## GFUS, N-acyl-aliphatic-L-amino acid amidohydrolase, Felis catus

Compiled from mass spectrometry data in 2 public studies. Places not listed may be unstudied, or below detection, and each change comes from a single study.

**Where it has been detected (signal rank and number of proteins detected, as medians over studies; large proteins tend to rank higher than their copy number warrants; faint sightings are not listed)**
- renal cortex; no. 99 of 2600 (1 study)
- renal medulla; no. 110 of 2400 (1 study)
- oocytes; no. 760 of 3200 (1 study)